**Proteins in abundant-protein-depleted blood plasma of children with viral infections**

Blood plasma was collected from children with viral infections. Before label-free LC-MS/MS, twelve of the most abundant plasma proteins (including albumin, apolipoproteins A-I and A-II, alpha-1-antitrypsin, haptoglobin, fibrinogen, transferrin and the main immunoglobulins) were removed with an immunoaffinity spin column, so that less abundant proteins could be detected.

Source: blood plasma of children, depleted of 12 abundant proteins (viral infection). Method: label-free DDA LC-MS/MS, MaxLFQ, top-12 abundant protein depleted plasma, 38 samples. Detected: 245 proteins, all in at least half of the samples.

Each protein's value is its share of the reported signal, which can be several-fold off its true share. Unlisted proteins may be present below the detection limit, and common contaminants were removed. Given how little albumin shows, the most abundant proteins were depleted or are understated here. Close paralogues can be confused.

  Apolipoprotein A-I (APOA1) | 19%
  Alpha-1-antitrypsin (SERPINA1) | 11%
  Complement C3 (C3) | 8.9%
  Haptoglobin (HP) | 4.7%
  Alpha-1-antichymotrypsin (SERPINA3) | 4.6%
  Hemopexin (HPX) | 4.5%
  Apolipoprotein A-IV (APOA4) | 2.8%
  Alpha-2-macroglobulin (A2M) | 2.6%
  Fibrinogen alpha chain (FGA) | 2.6%
  Ceruloplasmin (CP) | 2.3%
  Apolipoprotein A-II (APOA2) | 2%
  Fibrinogen gamma chain (FGG) | 2%
  Antithrombin-III (SERPINC1) | 1.7%
  Vitamin D-binding protein (GC) | 1.7%
  Fibrinogen beta chain (FGB) | 1.6%
  Complement factor B (CFB) | 1.6%
  Plasma protease C1 inhibitor (SERPING1) | 1.5%
  Complement C4-B (C4B) | 1.4%
  Alpha-2-HS-glycoprotein (AHSG) | 1.4%
  Alpha-1B-glycoprotein (A1BG) | 1.4%
  Inter-alpha-trypsin inhibitor heavy chain H2 (ITIH2) | 1.3%
  Albumin (ALB) | 1.3%
  Transthyretin (TTR) | 1.2%
  Inter-alpha-trypsin inhibitor heavy chain H4 (ITIH4) | 0.96%
  Kininogen-1 (KNG1) | 0.72%
  Alpha-1-acid glycoprotein 1 (ORM1) | 0.71%
  Leucine-rich alpha-2-glycoprotein (LRG1) | 0.71%
  Vitronectin (VTN) | 0.62%
  Apolipoprotein E (APOE) | 0.62%
  Clusterin (CLU) | 0.6%
  Serotransferrin (TF) | 0.53%
  Inter-alpha-trypsin inhibitor heavy chain H1 (ITIH1) | 0.52%
  Angiotensinogen (AGT) | 0.47%
  Zinc-alpha-2-glycoprotein (AZGP1) | 0.46%
  Complement component C9 (C9) | 0.46%
  Alpha-2-antiplasmin (SERPINF2) | 0.43%
  Apolipoprotein B-100 (APOB) | 0.4%
  Plasminogen (PLG) | 0.39%
  Prothrombin (F2) | 0.35%
  Beta-2-glycoprotein 1 (APOH) | 0.33%
  Gelsolin (GSN) | 0.33%
  C4b-binding protein alpha chain (C4BPA) | 0.31%
  Inter-alpha-trypsin inhibitor heavy chain H3 (ITIH3) | 0.29%
  Lumican (LUM) | 0.27%
  Complement component C7 (C7) | 0.26%
  Complement factor H (CFH) | 0.25%
  Heparin cofactor 2 (SERPIND1) | 0.24%
  Serum amyloid P-component (APCS) | 0.22%
  Histidine-rich glycoprotein (HRG) | 0.22%
  Complement component C6 (C6) | 0.22%
  Corticosteroid-binding globulin (SERPINA6) | 0.21%
  Complement C1s subcomponent (C1S) | 0.2%
  Complement C5 (C5) | 0.19%
  Alpha-1-acid glycoprotein 2 (ORM2) | 0.18%
  Apolipoprotein C-I (APOC1) | 0.17%
  Afamin (AFM) | 0.16%
  Complement factor I (CFI) | 0.16%
  Complement C1r subcomponent (C1R) | 0.16%
  Galectin-3-binding protein (LGALS3BP) | 0.14%
  Thyroxine-binding globulin (SERPINA7) | 0.13%
  Hemoglobin subunit beta (HBB) | 0.12%
  Pigment epithelium-derived factor (SERPINF1) | 0.12%
  C-reactive protein (CRP) | 0.11%
  Vitamin K-dependent protein S (PROS1) | 0.11%
  Plasma kallikrein (KLKB1) | 0.1%
  Serum paraoxonase/arylesterase 1 (PON1) | 0.1%
  Apolipoprotein C-III (APOC3) | 0.097%
  Complement C2 (C2) | 0.093%
  Ficolin-3 (FCN3) | 0.086%
  Optineurin (OPTN) | 0.085%
  Serum amyloid A-2 protein (SAA2) | 0.076%
  Complement component C8 alpha chain (C8A) | 0.076%
  Apolipoprotein C-II (APOC2) | 0.074%
  Apolipoprotein D (APOD) | 0.072%
  Hemoglobin subunit alpha (HBA1) | 0.071%
  Complement component C8 gamma chain (C8G) | 0.069%
  Serum amyloid A-1 protein (SAA1) | 0.066%
  Protein AMBP (AMBP) | 0.065%
  Carboxypeptidase N subunit 2 (CPN2) | 0.065%
  Apolipoprotein L1 (APOL1) | 0.064%
  Retinol-binding protein 4 (RBP4) | 0.061%
  N-acetylmuramoyl-L-alanine amidase (PGLYRP2) | 0.053%
  Fibronectin (FN1) | 0.052%
  Kallistatin (SERPINA4) | 0.05%
  Complement component C8 beta chain (C8B) | 0.049%
  Collagen alpha-1(I) chain (COL1A1) | 0.047%
  Actin, cytoplasmic 2 (ACTG1/ACTB) | 0.045%
  Carboxypeptidase N catalytic chain (CPN1) | 0.041%
  Beta-2-microglobulin (B2M) | 0.041%
  Apolipoprotein M (APOM) | 0.037%
  Noelin (OLFM1) | 0.035%
  Factor VII-activating protease (HABP2) | 0.034%
  Attractin (ATRN) | 0.033%
  Sex hormone-binding globulin (SHBG) | 0.032%
  Hemoglobin subunit gamma-2 (HBG2) | 0.031%
  Immunoglobulin heavy constant gamma 1 (IGHG1) | 0.03%
  Coagulation factor V (F5) | 0.03%
  Complement C1q subcomponent subunit C (C1QC) | 0.03%
  Coagulation factor X (F10) | 0.029%
  Serum amyloid A-4 protein (SAA4) | 0.029%
  Complement C4-A (C4A) | 0.029%
  Protein S100-A9 (S100A9) | 0.028%
  Peptidase inhibitor 16 (PI16) | 0.028%
  Complement C1q subcomponent subunit B (C1QB) | 0.026%
  Tetranectin (CLEC3B) | 0.023%
  Coagulation factor IX (F9) | 0.022%
  Adiponectin (ADIPOQ) | 0.022%
  Extracellular matrix protein 1 (ECM1) | 0.022%
  Insulin-like growth factor-binding protein complex acid labile subunit (IGFALS) | 0.021%
  Complement C1r subcomponent-like protein (C1RL) | 0.019%
  Lipopolysaccharide-binding protein (LBP) | 0.019%
  Biotinidase (BTD) | 0.019%
  Glutathione peroxidase 3 (GPX3) | 0.019%
  Platelet basic protein (PPBP) | 0.017%
  Cadherin-5 (CDH5) | 0.016%
  Protein Z-dependent protease inhibitor (SERPINA10) | 0.016%
  Coagulation factor XII (F12) | 0.016%
  Monocyte differentiation antigen CD14 (CD14) | 0.015%
  Carboxypeptidase B2 (CPB2) | 0.015%
  Cholinesterase (BCHE) | 0.014%
  Hydrocephalus-inducing protein homolog (HYDIN) | 0.014%
  Fetuin-B (FETUB) | 0.014%
  Haptoglobin-related protein (HPR) | 0.013%
  Mannan-binding lectin serine protease 1 (MASP1) | 0.012%
  Complement factor H-related protein 1 (CFHR1) | 0.012%
  Protein S100-A8 (S100A8) | 0.011%
  Tenascin-X (TNXB) | 0.011%
  Transforming growth factor-beta-induced protein ig-h3 (TGFBI) | 0.01%
  Immunoglobulin kappa constant (IGKC) | 0.0092%
  Collagen alpha-2(I) chain (COL1A2) | 0.0089%
  Vascular cell adhesion protein 1 (VCAM1) | 0.0088%
  Desmoglein-2 (DSG2) | 0.0082%
  Immunoglobulin lambda constant 3 (IGLC3/IGLC2/IGLC6/…) | 0.008%
  Hepatocyte growth factor-like protein (MST1) | 0.0079%
  Phosphatidylinositol-glycan-specific phospholipase D (GPLD1) | 0.0079%
  Vasorin (VASN) | 0.0077%
  Phosphatidylcholine-sterol acyltransferase (LCAT) | 0.0074%
  Vitamin K-dependent protein C (PROC) | 0.0068%
  Hepatocyte growth factor activator serine protease (HGFAC) | 0.0068%
  Lysozyme C (LYZ) | 0.0068%
  Plastin-2 (LCP1) | 0.0068%
  Tenascin (TNC) | 0.0067%
  Insulin-like growth factor-binding protein 3 (IGFBP3) | 0.0066%
  Gamma-glutamyl hydrolase (GGH) | 0.0064%
  Ficolin-2 (FCN2) | 0.0061%
  Selenoprotein P (SELENOP) | 0.0061%
  Secreted phosphoprotein 24 (SPP2) | 0.0055%
  von Willebrand factor (VWF) | 0.0052%
  Plasma serine protease inhibitor (SERPINA5) | 0.0052%
  Proteoglycan 4 (PRG4) | 0.005%
  Neural cell adhesion molecule 1 (NCAM1) | 0.0049%
  Fibulin-1 (FBLN1) | 0.0049%
  Immunoglobulin heavy constant mu (IGHM) | 0.0049%
  Ubiquitin-ribosomal protein eL40 fusion protein (UBA52/RPS27A/UBB/…) | 0.0048%
  Sulfhydryl oxidase 1 (QSOX1) | 0.0046%
  Histone H2B type 1-L (H2BC13/H2BC14/H2BC15/…) | 0.0046%
  Mannosyl-oligosaccharide 1,2-alpha-mannosidase IA (MAN1A1) | 0.0043%
  Platelet glycoprotein Ib alpha chain (GP1BA) | 0.0041%
  Coagulation factor XI (F11) | 0.0041%
  Poliovirus receptor (PVR) | 0.0041%
  Mannose-binding protein C (MBL2) | 0.0039%
  Prostaglandin-H2 D-isomerase (PTGDS) | 0.0038%
  Carbonic anhydrase 1 (CA1) | 0.0037%
  SPARC-like protein 1 (SPARCL1) | 0.0037%
  Peroxiredoxin-2 (PRDX2) | 0.0036%
  Thrombospondin-1 (THBS1) | 0.0036%
  Mannan-binding lectin serine protease 2 (MASP2) | 0.0035%
  Complement C1q subcomponent subunit A (C1QA) | 0.0035%
  Immunoglobulin kappa variable 2-29 (IGKV2-29/IGKV2D-29/IGKV2D-26) | 0.0035%
  Complement factor D (CFD) | 0.0033%
  Periostin (POSTN) | 0.0033%
  Osteopontin (SPP1) | 0.0032%
  Immunoglobulin heavy constant gamma 2 (IGHG2) | 0.0031%
  Phospholipid transfer protein (PLTP) | 0.0029%
  Nidogen-1 (NID1) | 0.0027%
  14-3-3 protein zeta/delta (YWHAZ) | 0.0027%
  Leukocyte immunoglobulin-like receptor subfamily A member 3 (LILRA3) | 0.0025%
  Basement membrane-specific heparan sulfate proteoglycan core protein (HSPG2) | 0.0024%
  Osteomodulin (OMD) | 0.0024%
  Golgi membrane protein 1 (GOLM1) | 0.0023%
  Neuropilin-1 (NRP1) | 0.0023%
  Thrombospondin-4 (THBS4) | 0.0023%
  Cystatin-C (CST3) | 0.0023%
  Aminopeptidase N (ANPEP) | 0.0023%
  Vitamin K-dependent protein Z (PROZ) | 0.0022%
  Endoplasmic reticulum chaperone BiP (HSPA5) | 0.002%
  Cartilage oligomeric matrix protein (COMP) | 0.002%
  Fibrinogen-like protein 1 (FGL1) | 0.0019%
  Collagen alpha-3(VI) chain (COL6A3) | 0.0019%
  L-selectin (SELL) | 0.0019%
  Immunoglobulin heavy constant alpha 1 (IGHA1) | 0.0018%
  HLA class I histocompatibility antigen, C alpha chain (HLA-C) | 0.0018%
  Profilin-1 (PFN1) | 0.0017%
  Coagulation factor XIII B chain (F13B) | 0.0017%
  Neural cell adhesion molecule L1-like protein (CHL1) | 0.0017%
  EGF-containing fibulin-like extracellular matrix protein 1 (EFEMP1) | 0.0016%
  Collectin-11 (COLEC11) | 0.0016%
  Pantetheinase (VNN1) | 0.0015%
  Cell surface glycoprotein MUC18 (MCAM) | 0.0015%
  L-lactate dehydrogenase B chain (LDHB) | 0.0015%
  Replication protein A 32 kDa subunit (RPA2) | 0.0015%
  Tropomyosin alpha-4 chain (TPM4) | 0.0014%
  Complement factor H-related protein 2 (CFHR2) | 0.0013%
  Collagen alpha-1(VI) chain (COL6A1) | 0.0013%
  Autotaxin (ENPP2) | 0.0013%
  Fructose-bisphosphate aldolase A (ALDOA) | 0.0013%
  Intercellular adhesion molecule 1 (ICAM1) | 0.0012%
  Interleukin-1 receptor accessory protein (IL1RAP) | 0.0012%
  Coagulation factor VII (F7) | 0.0011%
  Cadherin-13 (CDH13) | 0.001%
  SPARC (SPARC) | 0.00096%
  Extracellular superoxide dismutase [Cu-Zn] (SOD3) | 0.00091%
  Target of Nesh-SH3 (ABI3BP) | 0.00087%
  Peptidyl-prolyl cis-trans isomerase A (PPIA) | 0.00086%
  Adipocyte plasma membrane-associated protein (APMAP) | 0.00084%
  Transgelin-2 (TAGLN2) | 0.00082%
  Complement component C1q receptor (CD93) | 0.00081%
  Alpha-enolase (ENO1) | 0.00071%
  Filamin-A (FLNA) | 0.00069%
  Histone H4 (H4C1) | 0.00065%
  Di-N-acetylchitobiase (CTBS) | 0.00061%
  ADP-ribosyl cyclase/cyclic ADP-ribose hydrolase 2 (BST1) | 0.00061%
  Prenylcysteine oxidase 1 (PCYOX1) | 0.00059%
  CD166 antigen (ALCAM) | 0.00057%
  Cartilage acidic protein 1 (CRTAC1) | 0.0005%
  Catalase (CAT) | 0.00047%
  Contactin-1 (CNTN1) | 0.00041%
  Vinculin (VCL) | 0.0004%
  Endoplasmin (HSP90B1) | 0.00036%
  Heat shock cognate 71 kDa protein (HSPA8) | 0.00035%
  L-lactate dehydrogenase A chain (LDHA) | 0.00035%
  Protein HEG homolog 1 (HEG1) | 0.00033%
  Out at first protein homolog (OAF) | 0.00031%
  Moesin (MSN) | 0.00029%
  Neogenin (NEO1) | 0.00026%
  Cofilin-1 (CFL1) | 0.00025%
  14-3-3 protein epsilon (YWHAE) | 0.00024%
  Cholesteryl ester transfer protein (CETP) | 0.0002%
  Talin-1 (TLN1) | 0.00019%
  Collagen alpha-1(XVIII) chain (COL18A1) | 0.00017%
  Heat shock protein HSP 90-alpha (HSP90AA1) | 0.00016%
  Alpha-actinin-1 (ACTN1) | 0.0001%
  Transketolase (TKT) | 0.000095%
  Glyceraldehyde-3-phosphate dehydrogenase (GAPDH) | 0.000074%
  Protein disulfide-isomerase (P4HB) | 0.000053%

Depletion is never complete, so apolipoprotein A-I and alpha-1-antitrypsin still lead the list and haptoglobin remains near the top, while albumin, transferrin and IgG fall much lower than in whole plasma. The next tier is made up of classic liver-derived plasma proteins: complement factors, protease inhibitors, hemopexin, ceruloplasmin and coagulation factors. A few cellular proteins such as histones, plastin-2 and lactate dehydrogenase appear at trace levels, probably released from blood cells.